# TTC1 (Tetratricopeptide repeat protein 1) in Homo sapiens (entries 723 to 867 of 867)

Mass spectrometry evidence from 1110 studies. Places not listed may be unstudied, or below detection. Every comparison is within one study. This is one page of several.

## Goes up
- MG132 vs untreated, in wild type, in mitochondria isolated from human HEK293 cells: 1.9x (n=3)
- MARCHF6 knockout vs non-targeting control, in human HEK293T cells: 1.7x (n=3)
- HNF4A DNA-binding domain deletion vs wild type, at day 16, in immature hepatocytes (day 16 of differentiation) derived from human embryonic stem cells: 1.6x (n=4)
- LYN knockout vs wild type, in secreted proteins in serum-free conditioned medium of human HS-5 bone marrow stromal cells: quantified only in LYN KO (n=3)
- PSTK knockout vs wild type, both treated with BSO, in human HT-1080 cells: 1.6x (n=5)
- iPSC 201B7 vs parental dermal fibroblasts, in human induced pluripotent stem cells 201B7 vs human dermal fibroblasts HDF1388 in culture: 1.9x (n=3)
- HSV-1 (MOI 1, 5 days) vs mock infection, in human iPSC-derived (KOLF2.1J) neurons differentiated for 21 days: 1.5x (n=3)
- ATP6V1E1 knockdown vs non-targeting control, in lysosomes isolated by Lyso-IP from human K562 CRISPRi cells (total lysosomal extract): 1.3x (n=3)
- differentiation day 3 (72 h) vs proliferating myoblasts (day -1), in immortalized human KM155C25 skeletal muscle satellite cells: 1.3x (n=3)
- differentiation day 4 (96 h) vs proliferating myoblasts (day -1), in immortalized human KM155C25 skeletal muscle satellite cells: 1.4x (n=3)
- hepatocellular carcinoma tumor vs adjacent non-tumor tissue, in liver tissue from patients with hepatocellular carcinoma: 1.6x (n=124)
- apalutamide-resistant vs parental, in human LNCaP prostate cancer cells grown as 3D organoids in matrix: 1.6x (n=4)
- classical Hodgkin lymphoma cells vs small lymphocytic lymphoma cells, in laser-microdissected cells from FFPE lymph node tissue of a patient with composite lymphoma: quantified only in cHL (n=4, technical repeats)
- FGF2 (24 h) vs control, in human MCF-7 breast cancer cells: 1.9x (n=3)
- FGF4 (24 h) vs control, in human MCF-7 breast cancer cells: 1.6x (n=3)
- co-culture with neural progenitor cells vs spheroids alone, in human MCF-7 breast cancer cells FACS-sorted from 3D spheroids: 2.1x (n=4)
- extracellular ORF8 (12 h) vs mock, in human monocyte-derived M1 macrophages (M-CSF differentiated, then LPS and IFN-γ for 2 days): 1.5x (n=3)
- 48 h after enzymatic dissociation vs undissociated monolayer, in human induced pluripotent stem cell-derived retinal pigment epithelium monolayers: 1.5x (n=3)
- 10-fold excess cysteine vs complete medium (24 h), in human SKBR3 cells: 1.6x (n=3)
- H2O2 (60 min) vs untreated, in chromatin fraction of human U2OS cells: 6.3x (n=4)

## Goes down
- 22Rv1 prostate cancer cells vs benign RWPE-1 cells, both in MEM, in human 22Rv1 prostate cancer cells vs human RWPE-1 benign prostate epithelial cells: 2.9x (n=3)
- actinomycin D + nutlin-3a vs untreated, in human A549 lung carcinoma cells (lysate): 4x (n=3)
- influenza A virus infection (18 h) vs mock, in human A549 cells: 2x (n=3)
- cortical organoids (IDMA medium) vs undifferentiated iPSCs, in 10-week cortical organoids differentiated from human induced pluripotent stem cells vs human induced pluripotent stem cells (UCLiOO017-A-1 line): 1.7x (n=3)
- cortical organoids (BrainPhys medium) vs undifferentiated iPSCs, in 10-week cortical organoids differentiated from human induced pluripotent stem cells vs human induced pluripotent stem cells (UCLiOO017-A-1 line): 6.6x (n=3)
- Toxoplasma gondii infection vs uninfected, in cultured human cells: 1.5x (n=6)
- WEHI-092 (10 µM, 6 h) vs DMSO, in human DLD-1 colorectal cancer cells: 1.8x (n=5)
- WEHI-092 (6 h) vs DMSO, in human DLD-1 colorectal adenocarcinoma cells: 1.8x (n=5)
- embryoid bodies vs iPSCs, in embryoid bodies differentiated from human hi12 iPSCs vs human hi12 induced pluripotent stem cells: 1.5x (n=3)
- embryoid body differentiation vs undifferentiated stem cells, in embryoid bodies differentiated from human H9 embryonic stem cells vs human H9 embryonic stem cells: 1.5x (n=3)
- embryoid body differentiation vs undifferentiated stem cells, in embryoid bodies differentiated from human HS980 embryonic stem cells vs human HS980 embryonic stem cells: 1.4x (n=3)
- day 12 of hepatogenic differentiation vs day 0 undifferentiated, in human induced pluripotent stem cells undergoing hepatogenic differentiation: 2.8x (n=4)
- day 12 of HC3X differentiation vs day 0 undifferentiated, in human induced pluripotent stem cells undergoing hepatogenic differentiation: 4.2x (n=4)
- day 20 of HC3X differentiation vs day 0 undifferentiated, in human induced pluripotent stem cells undergoing hepatogenic differentiation: 5.4x (n=4)
- miR-940 overexpression vs control pre-miR transfection, in human HT-1080 fibrosarcoma cells: 1.6x (n=4)
- day 7 vs day 0 of differentiation, in human imBMEP-A immortalized bone marrow erythroid progenitor cells: 5x (n=8)
- Ngn2-induced neurons (18 days) vs hiPSCs, in human hiPSC-derived Ngn2-induced neurons vs human hiPSCs: 3.7x (n=2)
- day 2 vs day 0 of neuronal differentiation, in H9 human embryonic stem cells differentiating into induced neurons by NGN2 induction: 1.5x (n=2)
- day 4 vs day 0 of neuronal differentiation, in H9 human embryonic stem cells differentiating into induced neurons by NGN2 induction: 1.8x (n=2)
- day 6 vs day 0 of neuronal differentiation, in H9 human embryonic stem cells differentiating into induced neurons by NGN2 induction: 2x (n=2)
- day 8 vs day 0 of neuronal differentiation, in H9 human embryonic stem cells differentiating into induced neurons by NGN2 induction: 2x (n=2); this study has 3 more such comparisons
- 9 days of differentiation vs undifferentiated iPSCs, in human iPSC-derived NGN2-induced glial-free excitatory neurons (igNeurons) differentiated from iPSCs: 1.7x (n=3)
- day 40 neurons vs undifferentiated iPSCs, in human iPSC-derived NGN2-induced glial-free excitatory neurons (igNeurons) differentiated from iPSCs: 1.8x (n=3)
- day 7 of neuronal induction vs undifferentiated iPSCs, in human iPSC-derived cells carrying doxycycline-inducible NGN2, cultured feeder-free: 2x (n=3)
- day 14 of neuronal induction vs undifferentiated iPSCs, in human iPSC-derived cells carrying doxycycline-inducible NGN2, cultured feeder-free: 2.5x (n=3)
- day 3 of neuronal differentiation vs undifferentiated iPSCs, in human KOLF2.1J iPSCs differentiated into neurons in culture: 2.5x (n=5)
- day 7 of neuronal differentiation vs undifferentiated iPSCs, in human KOLF2.1J iPSCs differentiated into neurons in culture: 3.8x (n=5)
- day 10 of neuronal differentiation vs undifferentiated iPSCs, in human KOLF2.1J iPSCs differentiated into neurons in culture: 2x (n=5)
- day 14 of neuronal differentiation vs undifferentiated iPSCs, in human KOLF2.1J iPSCs differentiated into neurons in culture: 3.1x (n=5); this study has 2 more such comparisons
- day 3 vs day 0 of doxycycline-induced NGN3 differentiation, in human NGN3-inducible iPSC-derived neurons (NGN3m line) differentiated in culture: 1.7x (n=3)
- day 5 vs day 0 of doxycycline-induced NGN3 differentiation, in human NGN3-inducible iPSC-derived neurons (NGN3m line) differentiated in culture: 2.8x (n=3)
- day 5 vs day 3 of doxycycline-induced NGN3 differentiation, in human NGN3-inducible iPSC-derived neurons (NGN3m line) differentiated in culture: 1.6x (n=3)
- day 7 of differentiation vs day 0 iPSCs, in human Ff-I01 iPSCs differentiated into hepatocyte-like cells in 2D culture: 1.8x (n=3)
- day 9 of differentiation vs day 0 iPSCs, in human Ff-I01 iPSCs differentiated into hepatocyte-like cells in 2D culture: 1.8x (n=3)
- day 11 of differentiation vs day 0 iPSCs, in human Ff-I01 iPSCs differentiated into hepatocyte-like cells in 2D culture: 2.5x (n=3)
- day 13 of differentiation vs day 0 iPSCs, in human Ff-I01 iPSCs differentiated into hepatocyte-like cells in 2D culture: 3.3x (n=3); this study has 2 more such comparisons
- LNCaP prostate cancer cells vs benign RWPE-1 cells, both in MEM, in human LNCaP prostate cancer cells vs human RWPE-1 benign prostate epithelial cells: 1.9x (n=3)
- day 15 of differentiation vs day 0, wild type, in human LUHMES cells differentiated towards neurons in culture: 1.6x (n=3)
- ALKAL2 with lorlatinib vs ALKAL2 alone, 24 h, in human NB1 neuroblastoma cells: 1.3x (n=2)
- day 21 neural stem cells vs day 0 iPSCs, in 3D neural stem cell spheroids derived from human SBAD2 iPSCs by neural induction vs human SBAD2 induced pluripotent stem cells: 1.5x (n=5)
- 100 nM IMP1088 for 18 h vs DMSO, in membrane proteins enriched by Triton X-114 phase separation from human P493-6 cells: 2.1x (n=4)
- 500 nM brequinar (7 days) vs DMSO, in human PaTu-8902 pancreatic cancer cells: 1.3x (n=3)
- 5 uM brequinar (24 h) vs DMSO, in human PaTu-8988T pancreatic cancer cells: 1.3x (n=3)
- palbociclib 6 days vs 2 days, in human RPE1 cells arrested in G1 with palbociclib: 1.4x (n=3)
- retinoic acid (7 days) vs vehicle, in human SH-SY5Y neuroblastoma cells: 1.6x (n=3)
- retinoic acid in 10% FBS for 6 days vs undifferentiated, in human SH-SY5Y neuroblastoma cells: 1.8x (n=3)
- retinoic acid then retinoic acid plus TPA in 10% FBS for 6 days vs undifferentiated, in human SH-SY5Y neuroblastoma cells: 1.8x (n=3)
- retinoic acid in 3% FBS for 6 days vs undifferentiated, in human SH-SY5Y neuroblastoma cells: 1.8x (n=3)
- SW620 vs SW480 cells, in human SW620 colorectal adenocarcinoma cells vs human SW480 colorectal adenocarcinoma cells: 1.4x (n=3)
- PMA-differentiated M0 macrophages vs undifferentiated THP-1 monocytes, in PMA-differentiated human THP-1 macrophages vs human THP-1 cells: 2x (n=3)
- TBXT-inhibiting DARPin D4 vs control DARPin E3_5, both with non-targeting sgRNA, in human UM-Chor1 chordoma cells expressing Cas9: 1.9x (n=3)
- TBXT-inhibiting DARPin D4 vs control DARPin E3_5, both with IGFBP3 knockout, in human UM-Chor1 chordoma cells expressing Cas9: 1.5x (n=3)

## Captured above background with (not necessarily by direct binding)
- FLAG-SPSB1 pull-down vs empty vector pull-down, in anti-FLAG pull-downs from human 293FT cells: quantified only in SPSB1 bait (n=4)
- 3xFLAG-AMBRA1 pull-down vs 3xFLAG alone, in anti-FLAG pull-downs from human BT-16 atypical teratoid rhabdoid tumor cells: 2.7x (n=5)
- TurboID-KCNK3 pull-down vs YFP or empty-vector control, in streptavidin pull-downs of biotinylated proteins from human cells expressing TurboID constructs: quantified only in TurboID-KCNK3 (n=4)
- N-terminally tagged ULK1 proximity labeling vs HA-miniTURBO-GFP, in miniTURBO proximity-labeling pull-downs from human cells stably expressing HA-miniTURBO constructs: 4.7x (n=3)
- C-terminally tagged ULK1 proximity labeling vs HA-miniTURBO-GFP, in miniTURBO proximity-labeling pull-downs from human cells stably expressing HA-miniTURBO constructs: 6.2x (n=3)
- N-terminally tagged ATG13 proximity labeling vs HA-miniTURBO-GFP, in miniTURBO proximity-labeling pull-downs from human cells stably expressing HA-miniTURBO constructs: 4.5x (n=3)
- RAF1-TurboID vs GFP-TurboID, both amino acid starved for 30 min, in streptavidin pull-downs of biotinylated proteins from human cells with doxycycline-inducible TurboID fusions: 2.2x (n=3)
- RAF1 K375M-TurboID vs GFP-TurboID, both in full medium, in streptavidin pull-downs of biotinylated proteins from human cells with doxycycline-inducible TurboID fusions: 6x (n=3)
- RAF1 K375M-TurboID vs GFP-TurboID, both serum starved for 20 h, in streptavidin pull-downs of biotinylated proteins from human cells with doxycycline-inducible TurboID fusions: 7x (n=3)
- RAF1 K375M-TurboID vs GFP-TurboID, both amino acid starved for 30 min, in streptavidin pull-downs of biotinylated proteins from human cells with doxycycline-inducible TurboID fusions: 9.1x (n=3); this study has 3 more such comparisons
- ATP5A pull-down vs mitochondrial-targeted control, empty vector, DMSO, in streptavidin pull-downs of mitochondrial fractions from human cultured cells expressing TurboID (BF) fusions: 6.1x (n=3)
- TurboID-PARP7 pull-down vs parental cells without TurboID, in streptavidin pull-downs of biotinylated proteins from human HAP1 cells: quantified only in TurboID-PARP7 (n=3)
- APEX2-CFTR WT pull-down vs non-transfected cells, in streptavidin pull-downs of biotinylated proteins from human HEK293 cells: quantified only in APEX2-CFTR WT (n=3)
- TurboID-CFTR WT pull-down vs non-transfected cells, in streptavidin pull-downs of biotinylated proteins from human HEK293 cells: quantified only in TurboID-CFTR WT (n=4)
- APEX2-ULK1 vs APEX2 alone, both with FIP200 siRNA, in APEX2 proximity-labelling streptavidin pull-downs from human HEK293 Flp-In T-REx cells: 2.6x (n=3)
- HA-miniTurboID-DPP9 pull-down vs DPP9 knockout cells without bait, in streptavidin pull-downs of biotinylated proteins from human HEK293 DPP9 knockout Flp-In T-REx cells: quantified only in mTB-DPP9 bait (n=3)
- HA-miniTurboID-DPP9 S730A pull-down vs cells without bait, both with thapsigargin, in streptavidin pull-downs of biotinylated proteins from human HEK293 DPP9 knockout Flp-In T-REx cells: quantified only in mTB-DPP9 S730A bait (n=2)
- hydroxylamine-treated (S-palmitoylated protein enrichment) vs no hydroxylamine control, in acyl-biotin exchange streptavidin pull-downs from human HEK293 cells: 5.3x (n=4)
- anti-CCT3 IP vs mock IgG IP, cytoplasmic fraction, in pull-downs from the cytoplasmic fraction of DSP-crosslinked human HEK293-F cells: 3.1x (n=4)
- HDAC1-BirA* pull-down vs BirA*-NLS, in streptavidin pull-downs from human HEK293T cells transiently expressing BirA* fusion proteins: 2.5x (n=3)
- APEX2-SEC12 vs APEX2 alone, in TECPR2 mutant cells, in human 293T cells expressing APEX2 alone or APEX2-tagged ER exit site components: 3.2x (n=4)
- APEX2-SEC16A vs APEX2 alone, in TECPR2 mutant cells, in human 293T cells expressing APEX2 alone or APEX2-tagged ER exit site components: 3.2x (n=4)
- APEX2-SEC23A vs APEX2 alone, in TECPR2 mutant cells, in human 293T cells expressing APEX2 alone or APEX2-tagged ER exit site components: 2x (n=4)
- APEX2-SEC24A vs APEX2 alone, in TECPR2 mutant cells, in human 293T cells expressing APEX2 alone or APEX2-tagged ER exit site components: 2.3x (n=4)
- APEX2-SEC31A vs APEX2 alone, in TECPR2 mutant cells, in human 293T cells expressing APEX2 alone or APEX2-tagged ER exit site components: 3.1x (n=4)
- PSMC2-BirA* pull-down vs BirA* alone, in streptavidin pull-downs from human HEK293T (Flp-In T-REx 293) cells with tetracycline-induced expression of the biotin ligase BirA*, grown with biotin: 3.8x (n=4)
- APEX2-HspB2 with equimolar HspB3 vs APEX2-NLS control, in streptavidin pull-downs of biotinylated proteins from human HEK293T cells: 2.9x (n=2)
- 3xFLAG-DIDO2 ΔN pull-down vs empty vector, in anti-FLAG pull-downs from human HEK293T cells transiently transfected with 3xFLAG constructs: 2.4x (n=3)
- 3xFLAG-DIDO3 ΔN pull-down vs empty vector, in anti-FLAG pull-downs from human HEK293T cells transiently transfected with 3xFLAG constructs: 2.2x (n=3)
- FICD-FLAG pull-down vs untagged FICD control, in anti-FLAG pull-downs from human HEK293T cells co-expressing FICD and PLD3: 2.2x (n=3)
- IRE1α-TurboID vs V5-TurboID control, both with DMSO, in streptavidin pull-downs of biotinylated proteins from human HMC-1.2 mast cell leukemia cells expressing IRE1α-TurboID vs streptavidin pull-downs of biotinylated proteins from human HMC-1.2 mast cell leukemia cells expressing V5-TurboID: 12x (n=3)
- IRE1α-TurboID vs V5-TurboID control, both with tunicamycin, in streptavidin pull-downs of biotinylated proteins from human HMC-1.2 mast cell leukemia cells expressing IRE1α-TurboID vs streptavidin pull-downs of biotinylated proteins from human HMC-1.2 mast cell leukemia cells expressing V5-TurboID: 5.5x (n=3)
- IRE1β-TurboID vs V5-TurboID control, both with DMSO, in streptavidin pull-downs of biotinylated proteins from human HMC-1.2 mast cell leukemia cells expressing IRE1β-TurboID vs streptavidin pull-downs of biotinylated proteins from human HMC-1.2 mast cell leukemia cells expressing V5-TurboID: 18x (n=3)
- IRE1β-TurboID vs V5-TurboID control, both with tunicamycin, in streptavidin pull-downs of biotinylated proteins from human HMC-1.2 mast cell leukemia cells expressing IRE1β-TurboID vs streptavidin pull-downs of biotinylated proteins from human HMC-1.2 mast cell leukemia cells expressing V5-TurboID: 7.2x (n=3)
- Kv1.3-TurboID fusion pull-down vs non-TurboID control pull-down, in streptavidin pull-downs of biotinylated proteins from human Jurkat T cells: quantified only in Kv1.3-TurboID (n=3)
- StcE E447D pull-down vs unenriched lysate, in StcE E447D mucin pull-downs from human K562 leukemia cell lysate vs human K562 leukemia cell lysate: 10x (n=3)
- TurboID-TAp53γ pull-down vs TurboID alone, in streptavidin pull-downs from human U2OS Flp-In T-REx cells expressing TurboID fusions, induced with tetracycline for 24 h: 2.2x (n=3)
- TurboID-Δ133p53α pull-down vs TurboID alone, in streptavidin pull-downs from human U2OS Flp-In T-REx cells expressing TurboID fusions, induced with tetracycline for 24 h: 3x (n=3)
- FRS2-APEX2 pull-down vs FRS2-mNeonGreen no-APEX control, in serum-free medium, in streptavidin pull-downs of biotin-phenol-labeled proteins from human UW228 medulloblastoma cells expressing FRS2 fusions: quantified only in APEX2 serum-free (n=3)

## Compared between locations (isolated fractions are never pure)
- embryonal carcinoma cells vs foreskin fibroblasts, in Homo sapiens: 4.1x higher (n=3)
- density fraction 8 vs fraction 1, in extracellular vesicles isolated by density gradient from postmortem brain tissue of individuals with Alzheimer's disease: 3.4x lower (n=5)
- immune-enriched vs tumor-enriched cellular neighborhood, in archival FFPE triple-negative breast cancer tissue, laser-microdissected cellular neighborhoods: 1.6x lower (n=4)
- nucleus vs cytosol, resting cells, in Homo sapiens CD4+ T cells: 3.7x lower (n=3)
- membrane/organelle fraction vs cytosol, resting cells, in Homo sapiens CD4+ T cells: 1.7x lower (n=3)
- isolated cerebral vessels vs bulk cortical tissue, in cortical brain tissue of healthy adult humans: 3.4x lower (n=4)
- nucleus vs cytoplasm in mock-infected cells, in Homo sapiens cultured cells: 16x lower (n=4)
- embryonic stem cells vs foreskin fibroblasts, in Homo sapiens: 2.5x higher (n=3)
- fibroblasts vs iPSCs, in Homo sapiens: 1.3x lower (n=3)
- foreskin fibroblasts vs HS980 embryonic stem cells, in Homo sapiens: 1.4x lower (n=3)
- nuclear fraction vs cytoplasmic fraction, in Homo sapiens HEK293F cells: 9.5x lower (n=4)
- HepG2 cells vs PH5CH hepatocytes, in Homo sapiens: 3.6x lower (n=3)
- Huh-7 Lunet hepatoma cells vs HEK293 cells, in Homo sapiens: 1.6x lower (n=4)
- KURAMOCHI vs CAOV3 cells, in Homo sapiens: 1.8x lower (n=6)
- MoVes vs small EVs, in extracellular vesicles from human MDA-MB-231 breast cancer cells: 2.1x higher (n=3)
- nucleus vs whole cell input, in human neural stem cells: 2.8x lower (n=4)
- nucleus vs cytosol, in human neural stem cells: 3.4x lower (n=4)
- PC3 vs 22RV1 cells, both vehicle controls in full medium, in Homo sapiens: 2.3x higher (n=2)
- RKO cells vs iPSCs, in Homo sapiens: 1.5x lower (n=3)
- SCC-25 cells vs HSC-6 cells, in Homo sapiens: 3.5x lower (n=3)
- white matter vs cortex in control brain, in laser-microdissected formalin-fixed post-mortem human brain tissue: 1.6x higher (n=3)

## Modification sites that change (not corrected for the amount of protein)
- K109 acetylation (Q99614): HDAC3 knockout with catalytically inactive HDAC3 vs wild type, in human HAP1 cells: 1.9x higher (n=3)
- S265 phosphorylation (Q99614): 10% serum (10 min) vs untreated, in human BT-474 cells: 8.8x lower (n=4)
- S265 phosphorylation (Q99614): 10% serum (10 min) vs untreated, in human cardiac myocytes (HCM) in culture: 3.2x lower (n=4)
- S265 phosphorylation (Q99614): 10% serum (10 min) vs untreated, in human HaCaT cells: 2.4x lower (n=4)
- S41 phosphorylation (Q99614): vvDD-IL2 vaccinia virus infection vs mock, in human PANC-1 pancreatic carcinoma cells: 5.7x higher (n=4)
- S43 phosphorylation (Q99614): vvDD-IL2 vaccinia virus infection vs mock, in human PANC-1 pancreatic carcinoma cells: 20x higher (n=4)
- S67 phosphorylation (Q99614): hypoxia and glucose deprivation vs normoxia and glucose-replete, in human 5637 bladder cancer cells: quantified only in 5637 normoxia (n=3)
- S67 phosphorylation (Q99614): MRTX1257 (24 h) vs DMSO, in human MIA PaCa-2 pancreatic cancer cells: 1.6x lower (n=4)
- S69 phosphorylation (Q99614): hypoxia and glucose deprivation vs normoxia and glucose-replete, in human 5637 bladder cancer cells: 2.3x lower (n=3)
- S83 phosphorylation (Q99614): activation for 6 h vs unstimulated, in human Jurkat T cells: 1.8x lower (n=3)
- S83 phosphorylation (Q99614): MRTX1257 (72 h) vs DMSO, in human SW837 colorectal cancer cells: 2.2x lower (n=4)
- S90 phosphorylation (Q99614): vvDD-IL2 vaccinia virus infection vs mock, in human PANC-1 pancreatic carcinoma cells: 1.6x higher (n=4)
- S90 phosphorylation (Q99614): MRTX1257 (72 h) vs DMSO, in human SW837 colorectal cancer cells: 1.6x lower (n=4)